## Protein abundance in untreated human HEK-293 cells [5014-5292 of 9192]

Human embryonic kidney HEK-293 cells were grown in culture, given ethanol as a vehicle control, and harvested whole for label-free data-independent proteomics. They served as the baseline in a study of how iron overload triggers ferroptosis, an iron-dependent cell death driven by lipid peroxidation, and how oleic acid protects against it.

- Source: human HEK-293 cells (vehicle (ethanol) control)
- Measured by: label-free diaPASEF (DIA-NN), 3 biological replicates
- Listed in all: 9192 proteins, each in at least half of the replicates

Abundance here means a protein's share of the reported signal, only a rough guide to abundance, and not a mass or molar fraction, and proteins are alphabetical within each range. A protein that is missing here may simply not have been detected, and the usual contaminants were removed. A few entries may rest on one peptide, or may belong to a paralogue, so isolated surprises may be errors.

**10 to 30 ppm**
gene,protein name
ABHD6,Monoacylglycerol lipase ABHD6
ABL2,Tyrosine-protein kinase ABL2
ACSS1,"Acetyl-coenzyme A synthetase 2-like, mitochondrial"
ACTR8,Actin-related protein 8
AGGF1,Angiogenic factor with G patch and FHA domains 1
AGO1,Protein argonaute-1
AKAP13,A-kinase anchor protein 13
ALMS1,Centrosome-associated protein ALMS1
ANKRD13A,Ankyrin repeat domain-containing protein 13A
ANTXR1,Anthrax toxin receptor 1
AP4B1,AP-4 complex subunit beta-1
AP4S1,AP-4 complex subunit sigma-1
APOL2,Apolipoprotein L2
ARFGEF2,Brefeldin A-inhibited guanine nucleotide-exchange protein 2
ARHGAP8,Rho GTPase-activating protein 8
ARHGEF18,Rho guanine nucleotide exchange factor 18
ARL15,ADP-ribosylation factor-like protein 15
ASL,Argininosuccinate lyase
ATAD3B,ATPase family AAA domain-containing protein 3B
ATP2C1,Calcium-transporting ATPase type 2C member 1
BBLN,Bublin coiled-coil protein
BLOC1S3,Biogenesis of lysosome-related organelles complex 1 subunit 3
BSDC1,BSD domain-containing protein 1
C1orf174,UPF0688 protein C1orf174
C2CD5,C2 domain-containing protein 5
CAAP1,Caspase activity and apoptosis inhibitor 1
CADM4,Cell adhesion molecule 4
CADPS2,Calcium-dependent secretion activator 2
CAMSAP3,Calmodulin-regulated spectrin-associated protein 3
CASTOR2,Cytosolic arginine sensor for mTORC1 subunit 2
CCNB2,G2/mitotic-specific cyclin-B2
CCP110,Centriolar coiled-coil protein of 110 kDa
CDK5RAP1,Mitochondrial tRNA methylthiotransferase CDK5RAP1
CDYL,Chromodomain Y-like protein
CENPK,Centromere protein K
CFAP97,Cilia- and flagella-associated protein 97
CLCC1,Chloride channel CLIC-like protein 1
CNOT11,CCR4-NOT transcription complex subunit 11
CNOT4,CCR4-NOT transcription complex subunit 4
CNOT6,CCR4-NOT transcription complex subunit 6
COL18A1,Collagen alpha-1(XVIII) chain
COMMD1,COMM domain-containing protein 1
CPAP,Centrosomal P4.1-associated protein
CPNE2,Copine-2
CPNE8,Copine-8
CPS1,"Carbamoyl-phosphate synthase [ammonia], mitochondrial"
CRADD,Death domain-containing protein CRADD
CREBBP,CREB-binding protein
CRIP2,Cysteine-rich protein 2
CRYZL1,Quinone oxidoreductase-like protein 1
CSNK1D,Casein kinase I isoform delta
CTTNBP2NL,CTTNBP2 N-terminal-like protein
CTU1,Cytoplasmic tRNA 2-thiolation protein 1
CTU2,Cytoplasmic tRNA 2-thiolation protein 2
CYSTM1,Cysteine-rich and transmembrane domain-containing protein 1
CYTH1,Cytohesin-1
DAG1,Dystroglycan 1
DAPK3,Death-associated protein kinase 3
DDHD2,Triacylglycerol hydrolase DDHD2
DDX11,ATP-dependent DNA helicase DDX11
DDX60,Probable ATP-dependent RNA helicase DDX60
DERPC,Decreased expression in renal and prostate cancer protein
DMD,Dystrophin
DMXL1,DmX-like protein 1
DNLZ,DNL-type zinc finger protein
DOK3,Docking protein 3
DPP7,Dipeptidyl peptidase 2
DPYSL4,Dihydropyrimidinase-related protein 4
DUS1L,tRNA-dihydrouridine(16/17) synthase [NAD(P)(+)]-like
DUSP9,Dual specificity protein phosphatase 9
DVL3,Segment polarity protein dishevelled homolog DVL-3
ECT2,Protein ECT2
EIF5A2,Eukaryotic translation initiation factor 5A-2
ELF2,ETS-related transcription factor Elf-2
ELL,RNA polymerase II elongation factor ELL
EPN2,Epsin-2
ESPL1,Separin
EVPL,Envoplakin
FADS2,Acyl-CoA 6-desaturase
FAM89A,Protein FAM89A
FAR1,Fatty acyl-CoA reductase 1
FAR2,Fatty acyl-CoA reductase 2
FASTKD3,"FAST kinase domain-containing protein 3, mitochondrial"
FBXL20,F-box/LRR-repeat protein 20
FDX2,"Ferredoxin-2, mitochondrial"
FHIP2A,FHF complex subunit HOOK interacting protein 2A
FLVCR1,Choline/ethanolamine transporter FLVCR1
FMNL2,Formin-like protein 2
FOXP2,Forkhead box protein P2
FREM2,FRAS1-related extracellular matrix protein 2
FUCA2,Plasma alpha-L-fucosidase
FUT8,"Alpha-(1,6)-fucosyltransferase"
GALNT14,Polypeptide N-acetylgalactosaminyltransferase 14
GDA,Guanine deaminase
GLT8D1,Glycosyltransferase 8 domain-containing protein 1
GOLGA5,Golgin subfamily A member 5
GPATCH1,G patch domain-containing protein 1
GPATCH11,G patch domain-containing protein 11
GPCPD1,Glycerophosphocholine phosphodiesterase GPCPD1
GPR50,Melatonin-related receptor
GPR89A/GPR89B,Golgi pH regulator A
GSDME,Gasdermin-E
HDAC5,Histone deacetylase 5
HEATR5B,HEAT repeat-containing protein 5B
HECA,Headcase protein homolog
HMCN2,Hemicentin-2
HMG20B,SWI/SNF-related matrix-associated actin-dependent regulator of chromatin subfamily E member 1-related
HMGCR,3-hydroxy-3-methylglutaryl-coenzyme A reductase
HOOK1,Protein Hook homolog 1
HPS6,BLOC-2 complex member HPS6
HS2ST1,Heparan sulfate 2-O-sulfotransferase 1
IBTK,Inhibitor of Bruton tyrosine kinase
INTS15,Integrator complex subunit 15
INTS4,Integrator complex subunit 4
IRS2,Insulin receptor substrate 2
ITGA4,Integrin alpha-4
KCTD3,BTB/POZ domain-containing protein KCTD3
KDM4A,Lysine-specific demethylase 4A
KDM6A,Lysine-specific demethylase 6A
KIAA0513,Uncharacterized protein KIAA0513
KIF13B,Kinesin-like protein KIF13B
KIF7,Kinesin-like protein KIF7
LATS1,Serine/threonine-protein kinase LATS1
LIAT1,Protein LIAT1
LRCH1,Leucine-rich repeat and calponin homology domain-containing protein 1
LRP1,Prolow-density lipoprotein receptor-related protein 1
LRSAM1,E3 ubiquitin-protein ligase LRSAM1
LYSMD1,LysM and putative peptidoglycan-binding domain-containing protein 1
MAN1A2,"Mannosyl-oligosaccharide 1,2-alpha-mannosidase IB"
MAN2C1,Alpha-mannosidase 2C1
MAPK6,Mitogen-activated protein kinase 6
MARS2,"Methionine--tRNA ligase, mitochondrial"
MCEE,"Methylmalonyl-CoA epimerase, mitochondrial"
MELK,Maternal embryonic leucine zipper kinase
MELTF,Melanotransferrin
MICAL1,[F-actin]-monooxygenase MICAL1
MICU2,"Calcium uptake protein 2, mitochondrial"
MID1IP1,Mid1-interacting protein 1
MIEF1,Mitochondrial dynamics protein MIEF1
MIF4GD,MIF4G domain-containing protein
MLLT3,Protein AF-9
MORC2,ATPase MORC2
MPP2,MAGUK p55 subfamily member 2
MPV17,Mitochondrial inner membrane protein Mpv17
MRPL32,Large ribosomal subunit protein bL32m
MSTO1,Protein misato homolog 1
MT-ND5,NADH-ubiquinone oxidoreductase chain 5
MTO1,"5-taurinomethyluridine-[tRNA] synthase subunit MTO1, mitochondrial"
MTX3,Metaxin-3
MYO10,Unconventional myosin-X
NAA30,N-alpha-acetyltransferase 30
NAGLU,Alpha-N-acetylglucosaminidase
NDUFAF7,"Protein arginine methyltransferase NDUFAF7, mitochondrial"
NF2,Merlin
NFATC1,"Nuclear factor of activated T-cells, cytoplasmic 1"
NFATC2IP,NFATC2-interacting protein
NFIA,Nuclear factor 1 A-type
NFIX,Nuclear factor 1 X-type
NGEF,Ephexin-1
NR2F1,COUP transcription factor 1
ORMDL1,ORM1-like protein 1
OTUD5,OTU domain-containing protein 5
P3H2,Prolyl 3-hydroxylase 2
P3H4,Endoplasmic reticulum protein SC65
PARVB,Beta-parvin
PAXIP1,PAX-interacting protein 1
PBLD,Phenazine biosynthesis-like domain-containing protein
PCBD2,Pterin-4-alpha-carbinolamine dehydratase 2
PDE7A,"High affinity 3',5'-cyclic-AMP phosphodiesterase 7A"
PDK2,"[Pyruvate dehydrogenase (acetyl-transferring)] kinase isozyme 2, mitochondrial"
PDPK1,3-phosphoinositide-dependent protein kinase 1
PFKFB2,"6-phosphofructo-2-kinase/fructose-2,6-bisphosphatase 2"
PHACTR4,Phosphatase and actin regulator 4
PITPNC1,Cytoplasmic phosphatidylinositol transfer protein 1
PLCG2,"1-phosphatidylinositol 4,5-bisphosphate phosphodiesterase gamma-2"
PML,Protein PML
PNPLA6,Patatin-like phospholipase domain-containing protein 6
POLR3K,DNA-directed RNA polymerase III subunit RPC10
PPIP5K2,Inositol hexakisphosphate and diphosphoinositol-pentakisphosphate kinase 2
PPP1R9A,Neurabin-1
PTPN12,Tyrosine-protein phosphatase non-receptor type 12
PTRH1,Peptidyl-tRNA hydrolase
QSER1,Glutamine and serine-rich protein 1
RAB22A,Ras-related protein Rab-22A
RAB38,Ras-related protein Rab-38
RAB3D,Ras-related protein Rab-3D
RAD51,DNA repair protein RAD51 homolog 1
RALGAPA1,Ral GTPase-activating protein subunit alpha-1
RBM24,RNA-binding protein 24
RECQL5,ATP-dependent DNA helicase Q5
RFX1,MHC class II regulatory factor RFX1
RHOC,Rho-related GTP-binding protein RhoC
RNF138,E3 ubiquitin-protein ligase RNF138
RNF14,E3 ubiquitin-protein ligase RNF14
RNF220,E3 ubiquitin-protein ligase RNF220
RPE,Ribulose-phosphate 3-epimerase
RPP40,Ribonuclease P protein subunit p40
RPS6KB2,Ribosomal protein S6 kinase beta-2
RPUSD2,Pseudouridylate synthase RPUSD2
RREB1,Ras-responsive element-binding protein 1
RRP8,Ribosomal RNA-processing protein 8
RTN2,Reticulon-2
SALL2,Sal-like protein 2
SEC14L2,SEC14-like protein 2
SELENOT,Thioredoxin reductase-like selenoprotein T
SEPSECS,O-phosphoseryl-tRNA(Sec) selenium transferase
SEPTIN5,Septin-5
SHCBP1,SHC SH2 domain-binding protein 1
SIRT3,"NAD-dependent protein deacetylase sirtuin-3, mitochondrial"
SLAMF1,Signaling lymphocytic activation molecule
SLC18B1,MFS-type transporter SLC18B1
SLC1A4,Neutral amino acid transporter A
SLC35E1,Solute carrier family 35 member E1
SLC38A9,Neutral amino acid transporter 9
SLC5A6,Sodium-dependent multivitamin transporter
SMG7,Nonsense-mediated mRNA decay factor SMG7
SNX30,Sorting nexin-30
SPINDOC,Spindlin interactor and repressor of chromatin-binding protein
SRBD1,S1 RNA-binding domain-containing protein 1
SRFBP1,Serum response factor-binding protein 1
STAT2,Signal transducer and activator of transcription 2
STX3,Syntaxin-3
STX6,Syntaxin-6
SUPT3H,Transcription initiation protein SPT3 homolog
TADA1,Transcriptional adapter 1
TANC1,Protein TANC1
TBC1D14,TBC1 domain family member 14
TCEAL4,Transcription elongation factor A protein-like 4
TCF12,Transcription factor 12
TDP2,Tyrosyl-DNA phosphodiesterase 2
TDRD7,Tudor domain-containing protein 7
TDRP,Testis development-related protein
TEAD1,Transcriptional enhancer factor TEF-1
TGFBRAP1,Transforming growth factor-beta receptor-associated protein 1
THEM4,Acyl-coenzyme A thioesterase THEM4
TMEM126B,"Complex I assembly factor TMEM126B, mitochondrial"
TMEM179B,Transmembrane protein 179B
TMEM223,Transmembrane protein 223
TMEM245,Transmembrane protein 245
TMEM68,DGAT1/2-independent enzyme synthesizing storage lipids
TNFRSF11A,Tumor necrosis factor receptor superfamily member 11A
TNIP1,TNFAIP3-interacting protein 1
TOR3A,Torsin-3A
TPPP,Tubulin polymerization-promoting protein
TRAPPC12,Trafficking protein particle complex subunit 12
TRAPPC13,Trafficking protein particle complex subunit 13
TRAPPC6A,Trafficking protein particle complex subunit 6A
TRIM4,E3 ubiquitin-protein ligase TRIM4
TRPC4,Short transient receptor potential channel 4
TRPT1,tRNA 2'-phosphotransferase 1
TTI2,TELO2-interacting protein 2
TTL,Tubulin--tyrosine ligase
UAP1L1,UDP-N-acetylhexosamine pyrophosphorylase-like protein 1
UBAC2,Ubiquitin-associated domain-containing protein 2
UCKL1,Uridine-cytidine kinase-like 1
UNC45B,Protein unc-45 homolog B
USP1,Ubiquitin carboxyl-terminal hydrolase 1
VPS18,Vacuolar protein sorting-associated protein 18 homolog
WASF1,Actin-binding protein WASF1
WBP4,WW domain-binding protein 4
WDR81,WD repeat-containing protein 81
WDR91,WD repeat-containing protein 91
WFS1,Wolframin
WRN,Bifunctional 3'-5' exonuclease/ATP-dependent helicase WRN
YIPF1,Protein YIPF1
YIPF3,Protein YIPF3
ZBTB21,Zinc finger and BTB domain-containing protein 21
ZBTB7A,Zinc finger and BTB domain-containing protein 7A
ZCCHC17,Zinc finger CCHC domain-containing protein 17
ZGPAT,Zinc finger CCCH-type with G patch domain-containing protein
ZNF143,Zinc finger protein 143
ZNF281,Zinc finger protein 281
ZNF316,Zinc finger protein 316
ZNF48,Zinc finger protein 48
ZNF592,Zinc finger protein 592
ZNF768,Zinc finger protein 768
ZNHIT3,Zinc finger HIT domain-containing protein 3
ZUP1,Zinc finger-containing ubiquitin peptidase 1
ZWINT,Outer kinetochore KNL1 complex subunit ZWINT